Protein abundance in human NLF neuroblastoma cells overexpressing Trk receptors [1-396 of 3572]

NLF is a human neuroblastoma cell line carrying amplification of the MYCN oncogene, the hallmark of high-risk disease. The cells were engineered to overexpress TrkA, TrkB or TrkC, which are receptor tyrosine kinases for the neurotrophins NGF, BDNF and NT-3. After serum starvation, the cells were stimulated with the matching neurotrophin over a time course of up to 24 hours. All conditions are pooled here.

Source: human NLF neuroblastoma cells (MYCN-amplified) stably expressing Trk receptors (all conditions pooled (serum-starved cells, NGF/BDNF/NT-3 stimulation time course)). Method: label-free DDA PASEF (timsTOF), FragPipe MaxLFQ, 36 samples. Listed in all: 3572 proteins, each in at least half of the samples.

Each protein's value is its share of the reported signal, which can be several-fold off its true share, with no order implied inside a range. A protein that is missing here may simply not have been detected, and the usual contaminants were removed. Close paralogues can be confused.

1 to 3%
- ACTB (Actin, cytoplasmic 1)
- VIM (Vimentin)

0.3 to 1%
- CFL1 (Cofilin-1)
- EEF1A1 (Elongation factor 1-alpha 1)
- EEF2 (Elongation factor 2)
- FSCN1 (Fascin)
- GAPDH (Glyceraldehyde-3-phosphate dehydrogenase)
- H2AC18 (Histone H2A type 2-A)
- HNRNPA1 (Heterogeneous nuclear ribonucleoprotein A1)
- HNRNPK (Heterogeneous nuclear ribonucleoprotein K)
- HSP90AB1 (Heat shock protein HSP 90-beta)
- HSPA8 (Heat shock cognate 71 kDa protein)
- HSPD1 (60 kDa heat shock protein, mitochondrial)
- LDHB (L-lactate dehydrogenase B chain)
- LGALS1 (Galectin-1)
- NME1 (Nucleoside diphosphate kinase A)
- NPM1 (Nucleophosmin)
- PKM (Pyruvate kinase PKM)
- PPIA (Peptidyl-prolyl cis-trans isomerase A)
- PRDX1 (Peroxiredoxin-1)
- PTMA (Prothymosin alpha)
- RACK1 (Small ribosomal subunit protein RACK1)
- RPLP2 (Large ribosomal subunit protein P2)
- RPSA (Small ribosomal subunit protein uS2)
- TMSB4X (Thymosin beta-4)
- TPM3 (Tropomyosin alpha-3 chain)
- TUBA4A (Tubulin alpha-4A chain)
- TUBB (Tubulin beta chain)
- YWHAE (14-3-3 protein epsilon)

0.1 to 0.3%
- ABRACL (Costars family protein ABRACL)
- AHCY (Adenosylhomocysteinase)
- ALDOA (Fructose-bisphosphate aldolase A)
- ARF1 (ADP-ribosylation factor 1)
- ARHGDIA (Rho GDP-dissociation inhibitor 1)
- ATP5F1B (ATP synthase F(1) complex subunit beta, mitochondrial)
- BRIX1 (Ribosome biogenesis protein BRX1 homolog)
- CACYBP (Calcyclin-binding protein)
- CALM1 (Calmodulin-1)
- CALR (Calreticulin)
- CALU (Calumenin)
- CBX3 (Chromobox protein homolog 3)
- CCT2 (T-complex protein 1 subunit beta)
- CLIC4 (Chloride intracellular channel protein 4)
- CLTC (Clathrin heavy chain 1)
- CRABP2 (Cellular retinoic acid-binding protein 2)
- DBN1 (Drebrin)
- DDX5 (Probable ATP-dependent RNA helicase DDX5)
- DYNC1H1 (Cytoplasmic dynein 1 heavy chain 1)
- EIF4A1 (Eukaryotic initiation factor 4A-I)
- EIF5A (Eukaryotic translation initiation factor 5A-1)
- ENO1 (Alpha-enolase)
- ERH (Enhancer of rudimentary homolog)
- FASN (Fatty acid synthase)
- FKBP4 (Peptidyl-prolyl cis-trans isomerase FKBP4)
- FUS (RNA-binding protein FUS)
- GNB2 (Guanine nucleotide-binding protein G(I)/G(S)/G(T) subunit beta-2)
- H1-2 (Histone H1.2)
- H2AC4 (Histone H2A type 1-B/E)
- H2BC12 (Histone H2B type 1-K)
- H3C1 (Histone H3.1)
- H4C1 (Histone H4)
- HMGA1 (High mobility group protein HMG-I/HMG-Y)
- HMGB1 (High mobility group protein B1)
- HNRNPA1L3 (Heterogeneous nuclear ribonucleoprotein A1-like 3)
- HNRNPA3 (Heterogeneous nuclear ribonucleoprotein A3)
- HNRNPAB (Heterogeneous nuclear ribonucleoprotein A/B)
- HNRNPD (Heterogeneous nuclear ribonucleoprotein D0)
- HNRNPF (Heterogeneous nuclear ribonucleoprotein F)
- HNRNPH1 (Heterogeneous nuclear ribonucleoprotein H)
- HNRNPH3 (Heterogeneous nuclear ribonucleoprotein H3)
- HNRNPL (Heterogeneous nuclear ribonucleoprotein L)
- HNRNPM (Heterogeneous nuclear ribonucleoprotein M)
- HNRNPU (Heterogeneous nuclear ribonucleoprotein U)
- HSP90AA1 (Heat shock protein HSP 90-alpha)
- HSP90B1 (Endoplasmin)
- HSPA1A (Heat shock 70 kDa protein 1A)
- HSPA5 (Endoplasmic reticulum chaperone BiP)
- HSPA9 (Stress-70 protein, mitochondrial)
- HSPB1 (Heat shock protein beta-1)
- HSPE1 (10 kDa heat shock protein, mitochondrial)
- ILF2 (Interleukin enhancer-binding factor 2)
- ILF3 (Interleukin enhancer-binding factor 3)
- INTS2 (Integrator complex subunit 2)
- KHDRBS1 (KH domain-containing, RNA-binding, signal transduction-associated protein 1)
- KPNB1 (Importin subunit beta-1)
- LDHA (L-lactate dehydrogenase A chain)
- LMNA (Prelamin-A/C)
- LMNB1 (Lamin-B1)
- MARCKS (Myristoylated alanine-rich C-kinase substrate)
- MATR3 (Matrin-3)
- MDH2 (Malate dehydrogenase, mitochondrial)
- MTPN (Myotrophin)
- MYH9 (Myosin-9)
- NAP1L1 (Nucleosome assembly protein 1-like 1)
- NCL (Nucleolin)
- NEDD8 (Ubiquitin-like protein NEDD8)
- NME2 (Nucleoside diphosphate kinase B)
- NONO (Non-POU domain-containing octamer-binding protein)
- P4HB (Protein disulfide-isomerase)
- PAICS (Bifunctional phosphoribosylaminoimidazole carboxylase/phosphoribosylaminoimidazole succinocarboxamide synthetase)
- PARK7 (Parkinson disease protein 7)
- PARP1 (Poly [ADP-ribose] polymerase 1)
- PDIA3 (Protein disulfide-isomerase A3)
- PFN1 (Profilin-1)
- PGK1 (Phosphoglycerate kinase 1)
- PHB2 (Prohibitin-2)
- PRDX6 (Peroxiredoxin-6)
- PRPF19 (Pre-mRNA-processing factor 19)
- PSMC6 (26S proteasome regulatory subunit 10B)
- PSMD2 (26S proteasome non-ATPase regulatory subunit 2)
- PTGES3 (Prostaglandin E synthase 3)
- PTMS (Parathymosin)
- RAN (GTP-binding nuclear protein Ran)
- RBMX (RNA-binding motif protein, X chromosome)
- RPL10A (Large ribosomal subunit protein uL1)
- RPL11 (Large ribosomal subunit protein uL5)
- RPL13 (Large ribosomal subunit protein eL13)
- RPL15 (Large ribosomal subunit protein eL15)
- RPL18 (Large ribosomal subunit protein eL18)
- RPL3 (Large ribosomal subunit protein uL3)
- RPL30 (Large ribosomal subunit protein eL30)
- RPL32 (Large ribosomal subunit protein eL32)
- RPL38 (Large ribosomal subunit protein eL38)
- RPL4 (Large ribosomal subunit protein uL4)
- RPL6 (Large ribosomal subunit protein eL6)
- RPL7 (Large ribosomal subunit protein uL30)
- RPL7A (Large ribosomal subunit protein eL8)
- RPL8 (Large ribosomal subunit protein uL2)
- RPLP0 (Large ribosomal subunit protein uL10)
- RPS10 (Small ribosomal subunit protein eS10)
- RPS11 (Small ribosomal subunit protein uS17)
- RPS12 (Small ribosomal subunit protein eS12)
- RPS13 (Small ribosomal subunit protein uS15)
- RPS15A (Small ribosomal subunit protein uS8)
- RPS28 (Small ribosomal subunit protein eS28)
- RPS3A (Small ribosomal subunit protein eS1)
- RPS6 (Small ribosomal subunit protein eS6)
- RPS8 (Small ribosomal subunit protein eS8)
- RPS9 (Small ribosomal subunit protein uS4)
- SEPTIN11 (Septin-11)
- SERPINH1 (Serpin H1)
- SFPQ (Splicing factor, proline- and glutamine-rich)
- SNRPB (Small nuclear ribonucleoprotein-associated proteins B and B')
- SNRPD1 (Small nuclear ribonucleoprotein Sm D1)
- SNRPF (Small nuclear ribonucleoprotein F)
- SRP9 (Signal recognition particle 9 kDa protein)
- SRSF1 (Serine/arginine-rich splicing factor 1)
- SRSF2 (Serine/arginine-rich splicing factor 2)
- SRSF3 (Serine/arginine-rich splicing factor 3)
- STMN1 (Stathmin)
- TBCA (Tubulin-specific chaperone A)
- TKT (Transketolase)
- TMSB10 (Thymosin beta-10)
- TMSB15A (Thymosin beta-15A)
- TPI1 (Triosephosphate isomerase)
- TRA2B (Transformer-2 protein homolog beta)
- TRIM28 (Transcription intermediary factor 1-beta)
- TTYH3 (Protein tweety homolog 3)
- TUFM (Elongation factor Tu, mitochondrial)
- UCHL1 (Ubiquitin carboxyl-terminal hydrolase isozyme L1)
- VCP (Transitional endoplasmic reticulum ATPase)
- VPS4B (Vacuolar protein sorting-associated protein 4B)
- XRCC6 (X-ray repair cross-complementing protein 6)
- YBX1 (Y-box-binding protein 1)
- YWHAB (14-3-3 protein beta/alpha)
- YWHAG (14-3-3 protein gamma)
- YWHAH (14-3-3 protein eta)
- YWHAZ (14-3-3 protein zeta/delta)

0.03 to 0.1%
- ACOT7 (Cytosolic acyl coenzyme A thioester hydrolase)
- ACTN4 (Alpha-actinin-4)
- ADRM1 (Proteasomal ubiquitin receptor ADRM1)
- AK2 (Adenylate kinase 2, mitochondrial)
- AKR1B1 (Aldo-keto reductase family 1 member B1)
- ALYREF (THO complex subunit 4)
- ANP32A (Acidic leucine-rich nuclear phosphoprotein 32 family member A)
- ANXA1 (Annexin A1)
- APEX1 (DNA repair nuclease/redox regulator APEX1)
- ARPC1B (Actin-related protein 2/3 complex subunit 1B)
- ATIC (Bifunctional purine biosynthesis protein ATIC)
- BAG2 (BAG family molecular chaperone regulator 2)
- BASP1 (Brain acid soluble protein 1)
- BCLAF1 (Bcl-2-associated transcription factor 1)
- BOLA2 (BolA-like protein 2)
- C1QBP (Complement component 1 Q subcomponent-binding protein, mitochondrial)
- CACTIN (Splicing factor Cactin)
- CAND1 (Cullin-associated NEDD8-dissociated protein 1)
- CAPRIN1 (Caprin-1)
- CAPZA1 (F-actin-capping protein subunit alpha-1)
- CCT3 (T-complex protein 1 subunit gamma)
- CCT4 (T-complex protein 1 subunit delta)
- CCT5 (T-complex protein 1 subunit epsilon)
- CCT6A (T-complex protein 1 subunit zeta)
- CCT7 (T-complex protein 1 subunit eta)
- COPS7A (COP9 signalosome complex subunit 7a)
- CRIP2 (Cysteine-rich protein 2)
- CSTF2 (Cleavage stimulation factor subunit 2)
- CTSB (Cathepsin B)
- DBI (Acyl-CoA-binding protein)
- DDX1 (ATP-dependent RNA helicase DDX1)
- DDX17 (Probable ATP-dependent RNA helicase DDX17)
- DDX39B (Spliceosome RNA helicase DDX39B)
- DDX3X (ATP-dependent RNA helicase DDX3X)
- DHX9 (ATP-dependent RNA helicase A)
- DLD (Dihydrolipoyl dehydrogenase, mitochondrial)
- DPYSL2 (Dihydropyrimidinase-related protein 2)
- DUT (Deoxyuridine 5'-triphosphate nucleotidohydrolase, mitochondrial)
- DYNC1I2 (Cytoplasmic dynein 1 intermediate chain 2)
- EEF1B2 (Elongation factor 1-beta)
- EEF1D (Elongation factor 1-delta)
- EEF1G (Elongation factor 1-gamma)
- EIF1AX (Eukaryotic translation initiation factor 1A, X-chromosomal)
- EIF2S1 (Eukaryotic translation initiation factor 2 subunit 1)
- EIF2S3 (Eukaryotic translation initiation factor 2 subunit 3)
- EIF3A (Eukaryotic translation initiation factor 3 subunit A)
- EIF3G (Eukaryotic translation initiation factor 3 subunit G)
- EIF3I (Eukaryotic translation initiation factor 3 subunit I)
- EIF3M (Eukaryotic translation initiation factor 3 subunit M)
- EIF4B (Eukaryotic translation initiation factor 4B)
- EIF4E (Eukaryotic translation initiation factor 4E)
- EIF6 (Eukaryotic translation initiation factor 6)
- ELAVL1 (ELAV-like protein 1)
- ENAH (Protein enabled homolog)
- FABP5 (Fatty acid-binding protein 5)
- FBL (rRNA 2'-O-methyltransferase fibrillarin)
- FDPS (Farnesyl pyrophosphate synthase)
- FKBP3 (Peptidyl-prolyl cis-trans isomerase FKBP3)
- FLNA (Filamin-A)
- FMC1 (Protein FMC1 homolog)
- FUBP1 (Far upstream element-binding protein 1)
- FUBP3 (Far upstream element-binding protein 3)
- G3BP1 (Ras GTPase-activating protein-binding protein 1)
- GAGE7 (G antigen 7)
- GART (Trifunctional purine biosynthetic protein adenosine-3)
- GDI2 (Rab GDP dissociation inhibitor beta)
- GNB1 (Guanine nucleotide-binding protein G(I)/G(S)/G(T) subunit beta-1)
- GPI (Glucose-6-phosphate isomerase)
- GSTP1 (Glutathione S-transferase P)
- H1-10 (Histone H1.10)
- H1-4 (Histone H1.4)
- H2AZ1 (Histone H2A.Z)
- H2BC21 (Histone H2B type 2-E)
- H3-7 (Histone H3-7)
- HDAC2 (Histone deacetylase 2)
- HDGF (Hepatoma-derived growth factor)
- HINT1 (Adenosine 5'-monophosphoramidase HINT1)
- HMGA2 (High mobility group protein HMGI-C)
- HMGB2 (High mobility group protein B2)
- HMGN2 (Non-histone chromosomal protein HMG-17)
- HNRNPA0 (Heterogeneous nuclear ribonucleoprotein A0)
- HNRNPDL (Heterogeneous nuclear ribonucleoprotein D-like)
- HNRNPR (Heterogeneous nuclear ribonucleoprotein R)
- HSD17B10 (3-hydroxyacyl-CoA dehydrogenase type-2)
- HSPA4 (Heat shock 70 kDa protein 4)
- HSPH1 (Heat shock protein 105 kDa)
- IMPDH2 (Inosine-5'-monophosphate dehydrogenase 2)
- JPT1 (Jupiter microtubule associated homolog 1)
- KARS1 (Lysine--tRNA ligase)
- KHSRP (Far upstream element-binding protein 2)
- LARP6 (La-related protein 6)
- LSM4 (U6 snRNA-associated Sm-like protein LSm4)
- MACROH2A1 (Core histone macro-H2A.1)
- MAPK1IP1L (MAPK-interacting and spindle-stabilizing protein-like)
- MAPRE1 (Microtubule-associated protein RP/EB family member 1)
- MARCKSL1 (MARCKS-related protein)
- MARS1 (Methionine--tRNA ligase, cytoplasmic)
- MAT2A (S-adenosylmethionine synthase isoform type-2)
- MCM6 (DNA replication licensing factor MCM6)
- MCM7 (DNA replication licensing factor MCM7)
- MDH1 (Malate dehydrogenase, cytoplasmic)
- MSN (Moesin)
- MTAP (S-methyl-5'-thioadenosine phosphorylase)
- MTHFD1 (C-1-tetrahydrofolate synthase, cytoplasmic)
- MUC16 (Mucin-16)
- MYDGF (Myeloid-derived growth factor)
- MYH10 (Myosin-10)
- NAP1L4 (Nucleosome assembly protein 1-like 4)
- NASP (Nuclear autoantigenic sperm protein)
- NDUFAB1 (Acyl carrier protein, mitochondrial)
- NOLC1 (Nucleolar and coiled-body phosphoprotein 1)
- NUDC (Nuclear migration protein nudC)
- NUDT21 (Cleavage and polyadenylation specificity factor subunit 5)
- NUDT5 (ADP-sugar pyrophosphatase)
- OTUB1 (Ubiquitin thioesterase OTUB1)
- PA2G4 (Proliferation-associated protein 2G4)
- PABPC1 (Polyadenylate-binding protein 1)
- PAFAH1B3 (Platelet-activating factor acetylhydrolase IB subunit alpha1)
- PAK2 (Serine/threonine-protein kinase PAK 2)
- PCNP (PEST proteolytic signal-containing nuclear protein)
- PDCD5 (Programmed cell death protein 5)
- PDIA4 (Protein disulfide-isomerase A4)
- PDIA6 (Protein disulfide-isomerase A6)
- PEBP1 (Phosphatidylethanolamine-binding protein 1)
- PFDN2 (Prefoldin subunit 2)
- PFKP (ATP-dependent 6-phosphofructokinase, platelet type)
- PGAM1 (Phosphoglycerate mutase 1)
- PHGDH (D-3-phosphoglycerate dehydrogenase)
- PPIB (Peptidyl-prolyl cis-trans isomerase B)
- PPM1G (Protein phosphatase 1G)
- PPP2R1A (Serine/threonine-protein phosphatase 2A 65 kDa regulatory subunit A alpha isoform)
- PRDX2 (Peroxiredoxin-2)
- PRKCSH (Glucosidase 2 subunit beta)
- PRKDC (DNA-dependent protein kinase catalytic subunit)
- PRMT1 (Protein arginine N-methyltransferase 1)
- PRPH (Peripherin)
- PSMA5 (Proteasome subunit alpha type-5)
- PSMA6 (Proteasome subunit alpha type-6)
- PSMB1 (Proteasome subunit beta type-1)
- PSMB5 (Proteasome subunit beta type-5)
- PSMB7 (Proteasome subunit beta type-7)
- PSMD6 (26S proteasome non-ATPase regulatory subunit 6)
- PTBP1 (Polypyrimidine tract-binding protein 1)
- RALY (RNA-binding protein Raly)
- RANBP1 (Ran-specific GTPase-activating protein)
- RBBP4 (Histone-binding protein RBBP4)
- RBM3 (RNA-binding protein 3)
- RBM39 (RNA-binding protein 39)
- RBM8A (RNA-binding protein 8A)
- RBX1 (E3 ubiquitin-protein ligase RBX1)
- RCC2 (Protein RCC2)
- RCN1 (Reticulocalbin-1)
- RHOA (Transforming protein RhoA)
- RNPS1 (RNA-binding protein with serine-rich domain 1)
- RPL17 (Large ribosomal subunit protein uL22)
- RPL21 (Large ribosomal subunit protein eL21)
- RPL23A (Large ribosomal subunit protein uL23)
- RPL27 (Large ribosomal subunit protein eL27)
- RPL28 (Large ribosomal subunit protein eL28)
- RPL35A (Large ribosomal subunit protein eL33)
- RPL37A (Large ribosomal subunit protein eL43)
- RPL5 (Large ribosomal subunit protein uL18)
- RPS14 (Small ribosomal subunit protein uS11)
- RPS15 (Small ribosomal subunit protein uS19)
- RPS16 (Small ribosomal subunit protein uS9)
- RPS18 (Small ribosomal subunit protein uS13)
- RPS2 (Small ribosomal subunit protein uS5)
- RPS20 (Small ribosomal subunit protein uS10)
- RPS21 (Small ribosomal subunit protein eS21)
- RPS27 (Small ribosomal subunit protein eS27)
- RPS5 (Small ribosomal subunit protein uS7)
- RPS7 (Small ribosomal subunit protein eS7)
- RUVBL2 (RuvB-like 2)
- SAFB (Scaffold attachment factor B1)
- SCRN1 (Secernin-1)
- SEPHS1 (Selenide, water dikinase 1)
- SEPTIN2 (Septin-2)
- SEPTIN7 (Septin-7)
- SF1 (Splicing factor 1)
- SF3A1 (Splicing factor 3A subunit 1)
- SF3A3 (Splicing factor 3A subunit 3)
- SF3B1 (Splicing factor 3B subunit 1)
- SF3B2 (Splicing factor 3B subunit 2)
- SF3B3 (Splicing factor 3B subunit 3)
- SLC25A11 (Mitochondrial 2-oxoglutarate/malate carrier protein)
- SLC25A6 (ADP/ATP translocase 3)
- SLIRP (SRA stem-loop-interacting RNA-binding protein, mitochondrial)
- SMC1A (Structural maintenance of chromosomes protein 1A)
- SND1 (Staphylococcal nuclease domain-containing protein 1)
- SNRNP200 (U5 small nuclear ribonucleoprotein 200 kDa helicase)
- SNRPD2 (Small nuclear ribonucleoprotein Sm D2)
- SNU13 (NHP2-like protein 1)
- SOD1 (Superoxide dismutase [Cu-Zn])
- SORD (Sorbitol dehydrogenase)
- SPTAN1 (Spectrin alpha chain, non-erythrocytic 1)
- SPTBN1 (Spectrin beta chain, non-erythrocytic 1)
- SRP14 (Signal recognition particle 14 kDa protein)
- SRSF7 (Serine/arginine-rich splicing factor 7)
- SSB (Lupus La protein)
- ST13 (Hsc70-interacting protein)
- STIP1 (Stress-induced-phosphoprotein 1)
- STOML2 (Stomatin-like protein 2, mitochondrial)
- SUMO2 (Small ubiquitin-related modifier 2)
- SUPT16H (FACT complex subunit SPT16)
- SYNCRIP (Heterogeneous nuclear ribonucleoprotein Q)
- TAF15 (TATA-binding protein-associated factor 2N)
- TAGLN2 (Transgelin-2)
- TALDO1 (Transaldolase)
- TARDBP (TAR DNA-binding protein 43)
- TCP1 (T-complex protein 1 subunit alpha)
- TFRC (Transferrin receptor protein 1)
- THRAP3 (Thyroid hormone receptor-associated protein 3)
- TLN1 (Talin-1)
- TPM4 (Tropomyosin alpha-4 chain)
- TUBA1A (Tubulin alpha-1A chain)
- TUBB2B (Tubulin beta-2B chain)
- TUBB3 (Tubulin beta-3 chain)
- TXN (Thioredoxin)
- TXNDC5 (Thioredoxin domain-containing protein 5)
- U2AF1 (Splicing factor U2AF 35 kDa subunit)
- UBA1 (Ubiquitin-like modifier-activating enzyme 1)
- UBQLN4 (Ubiquilin-4)
- USP5 (Ubiquitin carboxyl-terminal hydrolase 5)
- VDAC1 (Non-selective voltage-gated ion channel VDAC1)
- VDAC2 (Non-selective voltage-gated ion channel VDAC2)
- XRCC5 (X-ray repair cross-complementing protein 5)
- YWHAQ (14-3-3 protein theta)
- ZYX (Zyxin)

Vimentin is the most abundant protein in this line. Galectin-1, fascin and the thymosins are also prominent, which points to a mesenchymal-like cytoskeletal character. Glycolytic enzymes, chaperones and ribosomal proteins fill much of the rest of the top of the list.